## Cnot11 (CCR4-NOT transcription complex subunit 11) in Rattus norvegicus

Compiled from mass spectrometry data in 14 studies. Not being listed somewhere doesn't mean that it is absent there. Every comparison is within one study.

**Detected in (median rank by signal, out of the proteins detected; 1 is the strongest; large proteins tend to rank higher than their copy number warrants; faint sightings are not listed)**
* spermatids: #1800 of 4200 (1 study)
* INS-1E cells: #3000 of 10000 (1 study)
* spermatocytes: #2000 of 4300 (1 study)
* RCS cells: #2000 of 3400 (1 study)
* Sertoli cells: #2500 of 4400 (1 study)
* lateral septum: #2500 of 3800 (1 study)
* bone marrow mesenchymal stromal cells: #3700 of 7300 (1 study)
* PC12 cells: #2700 of 3900 (1 study)
* INS-1 cells: #3100 of 4600 (1 study)
* cultured neuronal cells: #4000 of 6300 (1 study)
* hippocampus: #4800 of 8500 (2 studies, 4500 to 5000)
* glomerulus: #4200 of 6200 (1 study)
* neurointermediate lobe of pituitary: #4900 of 7300 (2 studies, 4600 to 5200)
* heart primordium: #4900 of 7200 (1 study)

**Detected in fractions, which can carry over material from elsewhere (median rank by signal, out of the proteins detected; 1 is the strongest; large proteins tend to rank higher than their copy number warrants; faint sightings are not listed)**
* INS-1E cells, membranes: #1900 of 9300 (1 study)
* INS-1E cells, nucleus: #2400 of 9300 (1 study)

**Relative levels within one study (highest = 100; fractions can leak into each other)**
* fractions of INS-1E cells: membranes 100, nucleus 88, whole 54, cytoplasm 33

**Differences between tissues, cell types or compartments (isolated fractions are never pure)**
* Rattus norvegicus INS-1E cells | cytoplasm vs total lysate | 2.5× lower (n=3)